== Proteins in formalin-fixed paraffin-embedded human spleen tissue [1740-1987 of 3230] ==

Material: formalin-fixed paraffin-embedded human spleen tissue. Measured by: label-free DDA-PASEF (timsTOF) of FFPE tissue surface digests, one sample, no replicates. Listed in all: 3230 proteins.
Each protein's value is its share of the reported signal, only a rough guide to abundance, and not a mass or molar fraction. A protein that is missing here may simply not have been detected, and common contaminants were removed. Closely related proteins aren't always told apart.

Rank,Symbol,Protein,Share (ppm)
1740,PSMB4,Proteasome subunit beta type-4,34
1741,TYROBP,TYRO protein tyrosine kinase-binding protein,34
1742,ALDH7A1,Alpha-aminoadipic semialdehyde dehydrogenase,34
1743,ERBIN,Erbin,34
1744,NT5E,5'-nucleotidase,34
1745,PITPNA,Phosphatidylinositol transfer protein alpha isoform,34
1746,GP5,Platelet glycoprotein V,34
1747,GARS1,Glycine--tRNA ligase,34
1748,RAB10,Ras-related protein Rab-10,33
1749,NOL7,U3 small nucleolar RNA-associated protein NOL7,33
1750,PAXX,Protein PAXX,33
1751,PRKACA,cAMP-dependent protein kinase catalytic subunit alpha,33
1752,TLN2,Talin-2,33
1753,ASMTL,Probable bifunctional dTTP/UTP pyrophosphatase/methyltransferase protein,33
1754,RBM26,RNA-binding protein 26,33
1755,AGFG1,Arf-GAP domain and FG repeat-containing protein 1,33
1756,PIN4,Peptidyl-prolyl cis-trans isomerase NIMA-interacting 4,33
1757,DCTN4,Dynactin subunit 4,33
1758,LXN,Latexin,33
1759,SVIP,Small VCP/p97-interacting protein,33
1760,NOLC1,Nucleolar and coiled-body phosphoprotein 1,33
1761,BCAM,Basal cell adhesion molecule,33
1762,NOP58,Nucleolar protein 58,33
1763,NAXD,ATP-dependent (S)-NAD(P)H-hydrate dehydratase,33
1764,TRIM2,Tripartite motif-containing protein 2,33
1765,SMN1,Survival motor neuron protein,33
1766,PI4K2A,Phosphatidylinositol 4-kinase type 2-alpha,33
1767,CEP170,Centrosomal protein of 170 kDa,33
1768,PRP4K,Serine/threonine-protein kinase PRP4 homolog,33
1769,LLPH,Protein LLP homolog,33
1770,YTHDF2,YTH domain-containing family protein 2,33
1771,RASSF2,Ras association domain-containing protein 2,33
1772,ARHGAP27,Rho GTPase-activating protein 27,33
1773,DDX39A,ATP-dependent RNA helicase DDX39A,33
1774,GUK1,Guanylate kinase,33
1775,TMEM121B,Transmembrane protein 121B,32
1776,CHID1,Chitinase domain-containing protein 1,32
1777,PPP1R12C,Protein phosphatase 1 regulatory subunit 12C,32
1778,ACAT2,"Acetyl-CoA acetyltransferase, cytosolic",32
1779,RAB8B,Ras-related protein Rab-8B,32
1780,ARL8B,ADP-ribosylation factor-like protein 8B,32
1781,ZNF326,DBIRD complex subunit ZNF326,32
1782,AHSG,Alpha-2-HS-glycoprotein,32
1783,UPF2,Regulator of nonsense transcripts 2,32
1784,VDAC2,Non-selective voltage-gated ion channel VDAC2,32
1785,IST1,IST1 homolog,32
1786,CNOT2,CCR4-NOT transcription complex subunit 2,32
1787,COX5B,"Cytochrome c oxidase subunit 5B, mitochondrial",32
1788,SEC24D,Protein transport protein Sec24D,32
1789,GDPD2,Glycerophosphoinositol inositolphosphodiesterase GDPD2,31
1790,EXOSC10,Exosome complex component 10,31
1791,TUBB6,Tubulin beta-6 chain,31
1792,RAB13,Ras-related protein Rab-13,31
1793,DAP,Death-associated protein 1,31
1794,EIF2B5,Translation initiation factor eIF2B subunit epsilon,31
1795,TBC1D10B,TBC1 domain family member 10B,31
1796,U2AF1L4,Splicing factor U2AF 26 kDa subunit,31
1797,SRSF12,Serine/arginine-rich splicing factor 12,31
1798,CSTF3,Cleavage stimulation factor subunit 3,31
1799,ATE1,Arginyl-tRNA--protein transferase 1,31
1800,SSBP1,"Single-stranded DNA-binding protein, mitochondrial",31
1801,CDK11A,Cyclin-dependent kinase 11A,31
1802,STT3B,Dolichyl-diphosphooligosaccharide--protein glycosyltransferase subunit STT3B,31
1803,ADD2,Beta-adducin,31
1804,LPXN,Leupaxin,31
1805,HS1BP3,HCLS1-binding protein 3,31
1806,HIF1AN,Hypoxia-inducible factor 1-alpha inhibitor,31
1807,DDB1,DNA damage-binding protein 1,31
1808,GTF2B,Transcription initiation factor IIB,31
1809,AKAP8,A-kinase anchor protein 8,31
1810,ANGPTL6,Angiopoietin-related protein 6,31
1811,ABRAXAS2,BRISC complex subunit Abraxas 2,31
1812,ARFGAP3,ADP-ribosylation factor GTPase-activating protein 3,31
1813,RPN2,Dolichyl-diphosphooligosaccharide--protein glycosyltransferase subunit 2,31
1814,IPO7,Importin-7,31
1815,THUMPD1,THUMP domain-containing protein 1,31
1816,PRKRA,Interferon-inducible double-stranded RNA-dependent protein kinase activator A,31
1817,MLEC,Malectin,31
1818,ACBD3,Golgi resident protein GCP60,31
1819,TLE3,Transducin-like enhancer protein 3,30
1820,BORCS6,BLOC-1-related complex subunit 6,30
1821,NAPRT,Nicotinate phosphoribosyltransferase,30
1822,EP400,E1A-binding protein p400,30
1823,SIN3A,Paired amphipathic helix protein Sin3a,30
1824,DPP4,Dipeptidyl peptidase 4,30
1825,FTSJ3,pre-rRNA 2'-O-ribose RNA methyltransferase FTSJ3,30
1826,CYC1,"Cytochrome c1, heme protein, mitochondrial",30
1827,RBM27,RNA-binding protein 27,30
1828,LRBA,Lipopolysaccharide-responsive and beige-like anchor protein,30
1829,RBMS3,"RNA-binding motif, single-stranded-interacting protein 3",30
1830,WFS1,Wolframin,30
1831,HVCN1,Voltage-gated hydrogen channel 1,30
1832,IKBKG,NF-kappa-B essential modulator,30
1833,AHCYL1,S-adenosylhomocysteine hydrolase-like protein 1,30
1834,SREK1,Splicing regulatory glutamine/lysine-rich protein 1,30
1835,PDCD11,Protein RRP5 homolog,30
1836,C11orf54,Ester hydrolase C11orf54,30
1837,CHMP2B,Charged multivesicular body protein 2b,30
1838,STING1,Stimulator of interferon genes protein,30
1839,Q6ZSR9,Uncharacterized protein FLJ45252,30
1840,GIMAP8,GTPase IMAP family member 8,30
1841,LSM2,U6 snRNA-associated Sm-like protein LSm2,30
1842,TAP2,Antigen peptide transporter 2,30
1843,SNX17,Sorting nexin-17,29
1844,UBE2L5,Ubiquitin-conjugating enzyme E2 L5,29
1845,IFITM3,Interferon-induced transmembrane protein 3,29
1846,EIF6,Eukaryotic translation initiation factor 6,29
1847,PLCB3,"1-phosphatidylinositol 4,5-bisphosphate phosphodiesterase beta-3",29
1848,EIF3M,Eukaryotic translation initiation factor 3 subunit M,29
1849,LGALS9,Galectin-9,29
1850,MZT2B,Mitotic-spindle organizing protein 2B,29
1851,ZNF638,Zinc finger protein 638,29
1852,MZT2A,Mitotic-spindle organizing protein 2A,29
1853,CDC42BPB,Serine/threonine-protein kinase MRCK beta,29
1854,PHF6,PHD finger protein 6,29
1855,PPP1R12B,Protein phosphatase 1 regulatory subunit 12B,29
1856,UBXN4,UBX domain-containing protein 4,29
1857,HIP1,Huntingtin-interacting protein 1,29
1858,SHFL,Shiftless antiviral inhibitor of ribosomal frameshifting protein,29
1859,EPPK1,Epiplakin,29
1860,SMS,Spermine synthase,29
1861,YTHDF3,YTH domain-containing family protein 3,29
1862,MAP2K4,Dual specificity mitogen-activated protein kinase kinase 4,29
1863,SNTB2,Beta-2-syntrophin,29
1864,FES,Tyrosine-protein kinase Fes/Fps,29
1865,LSM14B,Protein LSM14 homolog B,29
1866,MIA3,Transport and Golgi organization protein 1 homolog,29
1867,RNMT,mRNA cap guanine-N(7) methyltransferase,29
1868,CTSL,Procathepsin L,29
1869,SCCPDH,Saccharopine dehydrogenase-like oxidoreductase,28
1870,PSMD11,26S proteasome non-ATPase regulatory subunit 11,28
1871,KIF2A,Kinesin-like protein KIF2A,28
1872,SNX27,Sorting nexin-27,28
1873,ZC3H15,Zinc finger CCCH domain-containing protein 15,28
1874,PPP4R2,Serine/threonine-protein phosphatase 4 regulatory subunit 2,28
1875,ITIH1,Inter-alpha-trypsin inhibitor heavy chain H1,28
1876,NOP10,H/ACA ribonucleoprotein complex subunit 3,28
1877,MYEF2,Myelin expression factor 2,28
1878,ADSS2,Adenylosuccinate synthetase isozyme 2,28
1879,FDXR,"NADPH:adrenodoxin oxidoreductase, mitochondrial",28
1880,THOC1,THO complex subunit 1,28
1881,SAP30BP,SAP30-binding protein,28
1882,ABCE1,ATP-binding cassette sub-family E member 1,28
1883,IGHG4,Immunoglobulin heavy constant gamma 4,28
1884,FGL2,Fibroleukin,28
1885,STAB2,Stabilin-2,28
1886,TIGAR,"Fructose-2,6-bisphosphatase TIGAR",28
1887,CD14,Monocyte differentiation antigen CD14,28
1888,SEPTIN8,Septin-8,28
1889,ALAD,Delta-aminolevulinic acid dehydratase,28
1890,PSMD7,26S proteasome non-ATPase regulatory subunit 7,28
1891,UQCRC1,"Cytochrome b-c1 complex subunit 1, mitochondrial",28
1892,TWF2,Twinfilin-2,28
1893,C1QA,Complement C1q subcomponent subunit A,27
1894,COPS2,COP9 signalosome complex subunit 2,27
1895,HSD17B4,Peroxisomal multifunctional enzyme type 2,27
1896,TARS1,"Threonine--tRNA ligase 1, cytoplasmic",27
1897,RPS6KA3,Ribosomal protein S6 kinase alpha-3,27
1898,GAPVD1,GTPase-activating protein and VPS9 domain-containing protein 1,27
1899,OXR1,Oxidation resistance protein 1,27
1900,MMP8,Neutrophil collagenase,27
1901,COL5A1,Collagen alpha-1(V) chain,27
1902,SNX4,Sorting nexin-4,27
1903,NUFIP2,FMR1-interacting protein NUFIP2,27
1904,PPIL3,Peptidyl-prolyl cis-trans isomerase-like 3,27
1905,COL4A1,Collagen alpha-1(IV) chain,27
1906,COPS8,COP9 signalosome complex subunit 8,27
1907,UTP14A,U3 small nucleolar RNA-associated protein 14 homolog A,27
1908,PTER,N-acetyltaurine hydrolase,27
1909,AIMP1,Aminoacyl tRNA synthase complex-interacting multifunctional protein 1,27
1910,ELOC,Elongin-C,27
1911,PLXNB2,Plexin-B2,27
1912,PTPN23,Tyrosine-protein phosphatase non-receptor type 23,27
1913,HBS1L,HBS1-like protein,27
1914,DLG3,Disks large homolog 3,27
1915,VDAC1,Non-selective voltage-gated ion channel VDAC1,27
1916,QARS1,Glutamine--tRNA ligase,27
1917,ETFB,Electron transfer flavoprotein subunit beta,27
1918,VCAM1,Vascular cell adhesion protein 1,27
1919,CTBP1,C-terminal-binding protein 1,26
1920,ACSL4,Long-chain-fatty-acid--CoA ligase 4,26
1921,USP39,Ubiquitin carboxyl-terminal hydrolase 39,26
1922,MAX,Protein max,26
1923,ERGIC1,Endoplasmic reticulum-Golgi intermediate compartment protein 1,26
1924,NDUFS4,"NADH dehydrogenase [ubiquinone] iron-sulfur protein 4, mitochondrial",26
1925,ATP6V1D,V-type proton ATPase subunit D,26
1926,ADSL,Adenylosuccinate lyase,26
1927,SPARC,SPARC,26
1928,USP14,Ubiquitin carboxyl-terminal hydrolase 14,26
1929,DDX23,Probable ATP-dependent RNA helicase DDX23,26
1930,AHDC1,Transcription factor Gibbin,26
1931,WASHC2C,WASH complex subunit 2C,26
1932,DERPC,Decreased expression in renal and prostate cancer protein,26
1933,PAPOLA,Poly(A) polymerase alpha,26
1934,RAB5B,Ras-related protein Rab-5B,26
1935,NPLOC4,Nuclear protein localization protein 4 homolog,26
1936,TECR,Very-long-chain enoyl-CoA reductase,26
1937,MAP2K1,Dual specificity mitogen-activated protein kinase kinase 1,26
1938,LNPEP,Leucyl-cystinyl aminopeptidase,26
1939,ALDH2,"Aldehyde dehydrogenase, mitochondrial",26
1940,NDUFS3,"NADH dehydrogenase [ubiquinone] iron-sulfur protein 3, mitochondrial",26
1941,NCSTN,Nicastrin,26
1942,RBBP7,Histone-binding protein RBBP7,26
1943,RSF1,Remodeling and spacing factor 1,26
1944,HEBP2,Heme-binding protein 2,26
1945,SUCLG2,"Succinate--CoA ligase [GDP-forming] subunit beta, mitochondrial",26
1946,WDR91,WD repeat-containing protein 91,26
1947,ENO2,Gamma-enolase,26
1948,MTREX,Exosome RNA helicase MTR4,26
1949,GOLGA3,Golgin subfamily A member 3,26
1950,UBXN7,UBX domain-containing protein 7,26
1951,RAB5A,Ras-related protein Rab-5A,26
1952,ARL6IP5,PRA1 family protein 3,25
1953,MAP1A,Microtubule-associated protein 1A,25
1954,DUT,"Deoxyuridine 5'-triphosphate nucleotidohydrolase, mitochondrial",25
1955,CRK,Adapter molecule crk,25
1956,GPX4,Phospholipid hydroperoxide glutathione peroxidase GPX4,25
1957,COBLL1,Cordon-bleu protein-like 1,25
1958,TUBB2A,Tubulin beta-2A chain,25
1959,CD247,T-cell surface glycoprotein CD3 zeta chain,25
1960,RALB,Ras-related protein Ral-B,25
1961,NIBAN1,Protein Niban 1,25
1962,THEMIS2,Protein THEMIS2,25
1963,FOXK1,Forkhead box protein K1,25
1964,QDPR,Dihydropteridine reductase,25
1965,PITPNB,Phosphatidylinositol transfer protein beta isoform,25
1966,COPS4,COP9 signalosome complex subunit 4,25
1967,GIT1,ARF GTPase-activating protein GIT1,25
1968,COPS3,COP9 signalosome complex subunit 3,25
1969,ACAA2,"3-ketoacyl-CoA thiolase, mitochondrial",25
1970,NFATC2IP,NFATC2-interacting protein,25
1971,CWF19L1,CWF19-like protein 1,25
1972,ILKAP,Integrin-linked kinase-associated serine/threonine phosphatase 2C,25
1973,PTPN18,Tyrosine-protein phosphatase non-receptor type 18,25
1974,HSPB6,Heat shock protein beta-6,25
1975,EIF4A2,Eukaryotic initiation factor 4A-II,25
1976,NUP98,Nuclear pore complex protein Nup98-Nup96,25
1977,COPS7A,COP9 signalosome complex subunit 7a,25
1978,PPP1R2,Protein phosphatase inhibitor 2,25
1979,SZRD1,SUZ RNA-binding domain-containing,25
1980,ITGA3,Integrin alpha-3,25
1981,PLEKHA2,Pleckstrin homology domain-containing family A member 2,25
1982,NAA10,N-alpha-acetyltransferase 10,25
1983,GMFG,Glia maturation factor gamma,25
1984,RBM7,RNA-binding protein 7,25
1985,KPNA6,Importin subunit alpha-7,25
1986,ERLIN2,Erlin-2,24
1987,CLASP2,CLIP-associating protein 2,24